**Polar metabolites detected in left ventricular myocardium of female human donor hearts (positive-mode panel)**

Left ventricular muscle was taken from histologically normal human donor hearts that were procured but not used for transplantation, snap-frozen in the operating theatre and kept in a heart bank. The tissue was powdered and extracted, and the extract was measured with a targeted liquid chromatography–tandem mass spectrometry panel built from authentic standards, here in positive ionisation mode.

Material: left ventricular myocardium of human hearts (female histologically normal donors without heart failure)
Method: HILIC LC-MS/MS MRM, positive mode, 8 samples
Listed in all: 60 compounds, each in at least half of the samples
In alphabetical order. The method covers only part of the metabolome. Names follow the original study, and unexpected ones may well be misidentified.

1-Methylhistamine
2'-Deoxyadenosine
2'-Deoxycytidine
3-Aminoisobutyric acid
3-Methyl-2-oxovaleric acid
5-Aminolevulinic acid
5-Hydroxyindoleacetic acid
Acetoacetic acid
Acetylcholine
Adenosine
ADMA
Alanine
Aminoadipic acid
Anserine
Arginine
Asparagine
Aspartic acid
beta-Alanine
Betaine
CAR 2:0
CAR 3:0
CAR 4:0
CAR 5:0
Carnitine
Carnosine
Choline
Citrulline
Creatine
Cystamine
Cysteamine
Cysteine
Cytidine
Cytosine
Glutamic acid
Glutamine
Glycine
Histamine
Histidine
Homoserine
Isoleucine
Leucine
Lysine
Methionine
N-Acetylglutamine
NG-Monomethylarginine
Ornithine
Phenylalanine
Proline
Purine
Pyridoxine
Serine
Serotonin
Spermine
Threonine
Thyroxine
trans-4-Hydroxyproline
Tryptophan
Tyrosine
Valine
α-Keto-δ-(NG,NG-dimethylguanidino)valeric acid

The list comes from a predefined panel of amino acids, short-chain acylcarnitines, nucleosides, amines and vitamins, so it shows what was looked for and detected rather than an unbiased survey of the tissue.